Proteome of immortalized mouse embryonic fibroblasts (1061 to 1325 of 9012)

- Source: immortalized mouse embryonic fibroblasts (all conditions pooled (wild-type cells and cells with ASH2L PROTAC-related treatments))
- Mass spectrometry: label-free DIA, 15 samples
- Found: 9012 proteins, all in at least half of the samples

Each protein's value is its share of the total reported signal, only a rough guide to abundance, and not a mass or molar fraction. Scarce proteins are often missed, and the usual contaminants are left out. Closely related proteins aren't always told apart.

- Mtch1 (Mitochondrial carrier homolog 1) | 0.015%
- Tpd52l2 (Tumor protein D54) | 0.015%
- Cltb (Clathrin light chain B) | 0.015%
- Dync1li1 (Cytoplasmic dynein 1 light intermediate chain 1) | 0.015%
- Epb41l2 (Band 4.1-like protein 2) | 0.015%
- Idh1 (Isocitrate dehydrogenase [NADP] cytoplasmic) | 0.014%
- Fhl3 (Four and a half LIM domains protein 3) | 0.014%
- Marcksl1 (MARCKS-related protein) | 0.014%
- Immt (MICOS complex subunit Mic60) | 0.014%
- Snx1 (Sorting nexin-1) | 0.014%
- Praf2 (PRA1 family protein 2) | 0.014%
- Cpne3 (Copine-3) | 0.014%
- Vapb (Vesicle-associated membrane protein-associated protein B) | 0.014%
- Apex1 (DNA repair nuclease/redox regulator APEX1) | 0.014%
- Uggt1 (UDP-glucose:glycoprotein glucosyltransferase 1) | 0.014%
- Mrpl12 (Large ribosomal subunit protein bL12m) | 0.014%
- Eif2b2 (Translation initiation factor eIF2B subunit beta) | 0.014%
- Sod2 (Superoxide dismutase [Mn], mitochondrial) | 0.014%
- Ascc3 (Activating signal cointegrator 1 complex subunit 3) | 0.014%
- Myo1b (Unconventional myosin-Ib) | 0.014%
- Ddx6 (Probable ATP-dependent RNA helicase DDX6) | 0.014%
- Atp1b1 (Sodium/potassium-transporting ATPase subunit beta-1) | 0.014%
- Ccn2 (CCN family member 2) | 0.014%
- Stx8 (Syntaxin-8) | 0.014%
- Puf60 (Poly(U)-binding-splicing factor PUF60) | 0.014%
- Mdc1 (Mediator of DNA damage checkpoint protein 1) | 0.014%
- Gna11 (Guanine nucleotide-binding protein subunit alpha-11) | 0.014%
- Mpp1 (55 kDa erythrocyte membrane protein) | 0.014%
- Sf3b3 (Splicing factor 3B subunit 3) | 0.014%
- Fh (Fumarate hydratase, mitochondrial) | 0.014%
- Gorasp2 (Golgi reassembly-stacking protein 2) | 0.014%
- Hspa4l (Heat shock 70 kDa protein 4L) | 0.014%
- Copz1 (Coatomer subunit zeta-1) | 0.014%
- Bcas2 (Pre-mRNA-splicing factor SPF27) | 0.014%
- Frmd8 (FERM domain-containing protein 8) | 0.014%
- Snx2 (Sorting nexin-2) | 0.014%
- Acd (Adrenocortical dysplasia protein) | 0.014%
- Pygb (Glycogen phosphorylase, brain form) | 0.014%
- Gdi1 (Rab GDP dissociation inhibitor alpha) | 0.014%
- Crocc (Rootletin) | 0.014%
- Tcea1 (Transcription elongation factor A protein 1) | 0.014%
- Helz (Probable helicase with zinc finger domain) | 0.014%
- Pbdc1 (Protein PBDC1) | 0.014%
- Sec11a (Signal peptidase complex catalytic subunit SEC11A) | 0.014%
- Nbea (Neurobeachin) | 0.014%
- Gns (N-acetylglucosamine-6-sulfatase) | 0.014%
- Acat1 (Acetyl-CoA acetyltransferase, mitochondrial) | 0.014%
- Nans (N-acetylneuraminate-9-phosphate synthase) | 0.014%
- Lrrc47 (Leucine-rich repeat-containing protein 47) | 0.014%
- Sdhb (Succinate dehydrogenase [ubiquinone] iron-sulfur subunit, mitochondrial) | 0.014%
- Gls (Glutaminase kidney isoform, mitochondrial) | 0.014%
- Nucks1 (Nuclear ubiquitous casein and cyclin-dependent kinase substrate 1) | 0.014%
- Gfus (GDP-L-fucose synthase) | 0.014%
- Ddb1 (DNA damage-binding protein 1) | 0.014%
- Arl3 (ADP-ribosylation factor-like protein 3) | 0.014%
- Clpp (ATP-dependent Clp protease proteolytic subunit, mitochondrial) | 0.014%
- Rps6ka3 (Ribosomal protein S6 kinase alpha-3) | 0.014%
- Ndufa8 (NADH dehydrogenase [ubiquinone] 1 alpha subcomplex subunit 8) | 0.014%
- Tra2a (Transformer-2 protein homolog alpha) | 0.014%
- Sepsecs (O-phosphoseryl-tRNA(Sec) selenium transferase) | 0.014%
- Sugt1 (Protein SGT1 homolog) | 0.014%
- Ddt (D-dopachrome decarboxylase) | 0.014%
- Kpna2 (Importin subunit alpha-1) | 0.014%
- Kpna4 (Importin subunit alpha-3) | 0.014%
- Gtf3c1 (General transcription factor 3C polypeptide 1) | 0.014%
- Prdx3 (Thioredoxin-dependent peroxide reductase, mitochondrial) | 0.014%
- Acaa1a (3-ketoacyl-CoA thiolase A, peroxisomal) | 0.014%
- Gemin5 (Gem-associated protein 5) | 0.014%
- Ap2a1 (AP-2 complex subunit alpha-1) | 0.014%
- Lypla1 (Acyl-protein thioesterase 1) | 0.014%
- Camk2b (Calcium/calmodulin-dependent protein kinase type II subunit beta) | 0.014%
- Psph (Phosphoserine phosphatase) | 0.014%
- Mthfd2 (Bifunctional methylenetetrahydrofolate dehydrogenase/cyclohydrolase, mitochondrial) | 0.014%
- Ccar1 (Cell division cycle and apoptosis regulator protein 1) | 0.014%
- Ptpn23 (Tyrosine-protein phosphatase non-receptor type 23) | 0.013%
- Map6 (Microtubule-associated protein 6) | 0.013%
- Clp1 (Polyribonucleotide 5'-hydroxyl-kinase Clp1) | 0.013%
- Camk2d (Calcium/calmodulin-dependent protein kinase type II subunit delta) | 0.013%
- Uqcr10 (Cytochrome b-c1 complex subunit 9) | 0.013%
- Rab13 (Ras-related protein Rab-13) | 0.013%
- Uso1 (General vesicular transport factor p115) | 0.013%
- Nxf1 (Nuclear RNA export factor 1) | 0.013%
- H1-0 (Histone H1.0) | 0.013%
- Tnfaip2 (Tumor necrosis factor alpha-induced protein 2) | 0.013%
- Rhoc (Rho-related GTP-binding protein RhoC) | 0.013%
- Jpt2 (Jupiter microtubule associated homolog 2) | 0.013%
- Mtch2 (Mitochondrial carrier homolog 2) | 0.013%
- Cdipt (CDP-diacylglycerol--inositol 3-phosphatidyltransferase) | 0.013%
- Pak2 (Serine/threonine-protein kinase PAK 2) | 0.013%
- Pi4kb (Phosphatidylinositol 4-kinase beta) | 0.013%
- Otud7b (OTU domain-containing protein 7B) | 0.013%
- Dnajb1 (DnaJ homolog subfamily B member 1) | 0.013%
- Gapvd1 (GTPase-activating protein and VPS9 domain-containing protein 1) | 0.013%
- Tpr (Nucleoprotein TPR) | 0.013%
- 2410002F23Rik (RIKEN cDNA 2410002F23 gene) | 0.013%
- Cdv3 (Protein CDV3) | 0.013%
- Uqcrh (Cytochrome b-c1 complex subunit 6, mitochondrial) | 0.013%
- M6pr (Cation-dependent mannose-6-phosphate receptor) | 0.013%
- Anxa8 (Annexin A8) | 0.013%
- Pam16 (Mitochondrial import inner membrane translocase subunit TIM16) | 0.013%
- Ralb (Ras-related protein Ral-B) | 0.013%
- Lmod1 (Leiomodin-1) | 0.013%
- Hcfc1 (Host cell factor 1) | 0.013%
- Hdac2 (Histone deacetylase 2) | 0.013%
- Mia3 (Transport and Golgi organization protein 1 homolog) | 0.013%
- Lyn (Tyrosine-protein kinase Lyn) | 0.013%
- Uqcrb (Cytochrome b-c1 complex subunit 7) | 0.013%
- Syne2 (Nesprin-2) | 0.013%
- Dennd5a (DENN domain-containing protein 5A) | 0.013%
- Anxa7 (Annexin A7) | 0.013%
- Rsl1d1 (Ribosomal L1 domain-containing protein 1) | 0.013%
- Prkca (Protein kinase C alpha type) | 0.013%
- Macroh2a1 (Core histone macro-H2A.1) | 0.013%
- Pttg1ip (Pituitary tumor-transforming gene 1 protein-interacting protein) | 0.013%
- Mios (GATOR2 complex protein MIOS) | 0.013%
- Col5a1 (Collagen alpha-1(V) chain) | 0.013%
- Arl8b (ADP-ribosylation factor-like protein 8B) | 0.013%
- Zbtb1 (Zinc finger and BTB domain-containing protein 1) | 0.013%
- Lox (Protein-lysine 6-oxidase) | 0.013%
- Map1b (Microtubule-associated protein 1B) | 0.013%
- Hk1 (Hexokinase-1) | 0.013%
- Glo1 (Lactoylglutathione lyase) | 0.013%
- Tut7 (Terminal uridylyltransferase 7) | 0.013%
- Smc4 (Structural maintenance of chromosomes protein 4) | 0.013%
- Napa (Alpha-soluble NSF attachment protein) | 0.013%
- Matr3 (Matrin-3) | 0.013%
- Ddx56 (Probable ATP-dependent RNA helicase DDX56) | 0.013%
- Tbc1d17 (TBC1 domain family member 17) | 0.013%
- Ythdc1 (YTH domain-containing protein 1) | 0.013%
- Kdm1a (Lysine-specific histone demethylase 1A) | 0.013%
- Arfip1 (Arfaptin-1) | 0.013%
- Raly (RNA-binding protein Raly) | 0.013%
- Ikbip (Inhibitor of nuclear factor kappa-B kinase-interacting protein) | 0.013%
- Epdr1 (Mammalian ependymin-related protein 1) | 0.013%
- Dpp3 (Dipeptidyl peptidase 3) | 0.013%
- Chpf (Chondroitin sulfate synthase 2) | 0.013%
- Nsf (Vesicle-fusing ATPase) | 0.013%
- Ddah1 (N(G),N(G)-dimethylarginine dimethylaminohydrolase 1) | 0.013%
- Gclm (Glutamate--cysteine ligase regulatory subunit) | 0.013%
- Usp47 (Ubiquitin carboxyl-terminal hydrolase 47) | 0.013%
- Anp32e (Acidic leucine-rich nuclear phosphoprotein 32 family member E) | 0.013%
- Nmt1 (Glycylpeptide N-tetradecanoyltransferase 1) | 0.013%
- Helb (DNA helicase B) | 0.013%
- Prrc1 (Protein PRRC1) | 0.013%
- Hars2 (Histidine--tRNA ligase, mitochondrial) | 0.013%
- Vamp3 (Vesicle-associated membrane protein 3) | 0.013%
- Sar1b (Small COPII coat GTPase SAR1B) | 0.013%
- Rtcb (RNA-splicing ligase RtcB homolog) | 0.013%
- Trio (Triple functional domain protein) | 0.013%
- Hsd17b10 (3-hydroxyacyl-CoA dehydrogenase type-2) | 0.013%
- Vkorc1 (Vitamin K epoxide reductase complex subunit 1) | 0.013%
- Nop58 (Nucleolar protein 58) | 0.013%
- Pitpnb (Phosphatidylinositol transfer protein beta isoform) | 0.013%
- Rpl22l1 (Ribosomal protein eL22-like 1) | 0.013%
- Glrx5 (Glutaredoxin-related protein 5, mitochondrial) | 0.013%
- Clptm1l (Lipid scramblase CLPTM1L) | 0.013%
- Adss2 (Adenylosuccinate synthetase isozyme 2) | 0.013%
- Fah (Fumarylacetoacetase) | 0.013%
- Rras2 (Ras-related protein R-Ras2) | 0.013%
- Dnpep (Aspartyl aminopeptidase) | 0.013%
- Plaa (Phospholipase A-2-activating protein) | 0.013%
- Ilf2 (Interleukin enhancer-binding factor 2) | 0.013%
- Cdc26 (Anaphase-promoting complex subunit CDC26) | 0.012%
- Nt5c (5'(3')-deoxyribonucleotidase, cytosolic type) | 0.012%
- Bag2 (BAG family molecular chaperone regulator 2) | 0.012%
- Idh2 (Isocitrate dehydrogenase [NADP], mitochondrial) | 0.012%
- Drg2 (Developmentally-regulated GTP-binding protein 2) | 0.012%
- Txn2 (Thioredoxin, mitochondrial) | 0.012%
- Mtdh (Protein LYRIC) | 0.012%
- Pdia5 (Protein disulfide-isomerase A5) | 0.012%
- Supt5h (Transcription elongation factor SPT5) | 0.012%
- Ank2 (Ankyrin-2) | 0.012%
- Pcnt (Pericentrin) | 0.012%
- Cops6 (COP9 signalosome complex subunit 6) | 0.012%
- Cul3 (Cullin-3) | 0.012%
- Ndufs4 (NADH dehydrogenase [ubiquinone] iron-sulfur protein 4, mitochondrial) | 0.012%
- Hnrnph2 (Heterogeneous nuclear ribonucleoprotein H2) | 0.012%
- Dhrs1 (Dehydrogenase/reductase SDR family member 1) | 0.012%
- Tbcb (Tubulin-folding cofactor B) | 0.012%
- Numbl (Numb-like protein) | 0.012%
- Tsnax (Translin-associated protein X) | 0.012%
- Uaca (Uveal autoantigen with coiled-coil domains and ankyrin repeats) | 0.012%
- Brd8 (Bromodomain-containing protein 8) | 0.012%
- Trappc8 (Trafficking protein particle complex 8) | 0.012%
- Tbc1d15 (TBC1 domain family member 15) | 0.012%
- Twf1 (Twinfilin-1) | 0.012%
- Sae1 (SUMO-activating enzyme subunit 1) | 0.012%
- Bmp1 (Bone morphogenetic protein 1) | 0.012%
- Cast (Calpastatin) | 0.012%
- Spcs3 (Signal peptidase complex subunit 3) | 0.012%
- Bin1 (Myc box-dependent-interacting protein 1) | 0.012%
- Pum1 (Pumilio homolog 1) | 0.012%
- Chmp5 (Charged multivesicular body protein 5) | 0.012%
- Itga11 (Integrin alpha-11) | 0.012%
- Tecr (Very-long-chain enoyl-CoA reductase) | 0.012%
- S100a13 (Protein S100-A13) | 0.012%
- Col4a1 (Collagen alpha-1(IV) chain) | 0.012%
- Traf2 (TNF receptor-associated factor 2) | 0.012%
- Vcam1 (Vascular cell adhesion protein 1) | 0.012%
- Ppp1r14b (Protein phosphatase 1 regulatory subunit 14B) | 0.012%
- Jpt1 (Jupiter microtubule associated homolog 1) | 0.012%
- Pfdn6 (Prefoldin subunit 6) | 0.012%
- Galk1 (Galactokinase) | 0.012%
- Znf106 (Zinc finger protein 106) | 0.012%
- Mcm3 (DNA replication licensing factor MCM3) | 0.012%
- Mbnl2 (Muscleblind-like protein 2) | 0.012%
- Ddx17 (Probable ATP-dependent RNA helicase DDX17) | 0.012%
- Smc1a (Structural maintenance of chromosomes protein 1A) | 0.012%
- Hk2 (Hexokinase-2) | 0.012%
- Sec24d (SEC24 homolog D, COPII coat complex component) | 0.012%
- Spcs1 (Signal peptidase complex subunit 1) | 0.012%
- Echs1 (Enoyl-CoA hydratase, mitochondrial) | 0.012%
- Capn6 (Calpain-6) | 0.012%
- Farsb (Phenylalanine--tRNA ligase beta subunit) | 0.012%
- Snrpc (U1 small nuclear ribonucleoprotein C) | 0.012%
- Ube2h (Ubiquitin-conjugating enzyme E2 H) | 0.012%
- Snrpa1 (U2 small nuclear ribonucleoprotein A') | 0.012%
- Tmem263 (Transmembrane protein 263) | 0.012%
- Tsen2 (tRNA-splicing endonuclease subunit Sen2) | 0.012%
- Acot9 (Acyl-coenzyme A thioesterase 9, mitochondrial) | 0.012%
- Actl6a (Actin-like protein 6A) | 0.012%
- Niban1 (Protein Niban 1) | 0.012%
- Trmt112 (Multifunctional methyltransferase subunit TRM112-like protein) | 0.012%
- Srsf6 (Serine/arginine-rich splicing factor 6) | 0.012%
- Ttc4 (Tetratricopeptide repeat protein 4) | 0.012%
- Tm9sf3 (Transmembrane 9 superfamily member 3) | 0.012%
- Ola1 (Obg-like ATPase 1) | 0.012%
- Prpf38b (Pre-mRNA-splicing factor 38B) | 0.012%
- Smpd4 (Sphingomyelin phosphodiesterase 4) | 0.012%
- Clasp2 (CLIP-associating protein 2) | 0.012%
- Wwp1 (NEDD4-like E3 ubiquitin-protein ligase WWP1) | 0.012%
- Anxa4 (Annexin A4) | 0.012%
- Col5a2 (Collagen alpha-2(V) chain) | 0.012%
- Blvra (Biliverdin reductase A) | 0.012%
- Gan (Gigaxonin) | 0.011%
- Rbm8a (RNA-binding protein 8A) | 0.011%
- Afap1 (Actin filament-associated protein 1) | 0.011%
- Tomm40 (Mitochondrial import receptor subunit TOM40 homolog) | 0.011%
- Jund (Transcription factor JunD) | 0.011%
- Dhx15 (ATP-dependent RNA helicase DHX15) | 0.011%
- Serpinb6c (Serine (or cysteine) peptidase inhibitor, clade B, member 6c) | 0.011%
- Crtap (Cartilage-associated protein) | 0.011%
- Pgrmc2 (Membrane-associated progesterone receptor component 2) | 0.011%
- Snrpa (U1 small nuclear ribonucleoprotein A) | 0.011%
- Tns1 (Tensin-1) | 0.011%
- Poldip3 (Polymerase delta-interacting protein 3) | 0.011%
- Vps13c (Intermembrane lipid transfer protein VPS13C) | 0.011%
- Nlrx1 (NLR family member X1) | 0.011%
- Sqstm1 (Sequestosome-1) | 0.011%
- Slc7a5 (Large neutral amino acids transporter small subunit 1) | 0.011%
- Tmx1 (Thioredoxin-related transmembrane protein 1) | 0.011%
- Dnajb4 (DnaJ homolog subfamily B member 4) | 0.011%
- Idi1 (Isopentenyl-diphosphate Delta-isomerase 1) | 0.011%
- Ric8a (Chaperone Ric-8A) | 0.011%
- Gmps (GMP synthase [glutamine-hydrolyzing]) | 0.011%
- Hdac1 (Histone deacetylase 1) | 0.011%
- Dynll2 (Dynein light chain 2, cytoplasmic) | 0.011%
- Taf15 (TAF15 RNA polymerase II, TATA box binding protein (TBP)-associated factor) | 0.011%
- Rtn3 (Reticulon-3) | 0.011%
- Pik3r4 (Phosphoinositide 3-kinase regulatory subunit 4) | 0.011%
- Eif1a (Eukaryotic translation initiation factor 1A) | 0.011%
- Sf3a2 (Splicing factor 3A subunit 2) | 0.011%
- Cdk2 (Cyclin-dependent kinase 2) | 0.011%
- Vps26a (Vacuolar protein sorting-associated protein 26A) | 0.011%
- Abcf1 (ATP-binding cassette sub-family F member 1) | 0.011%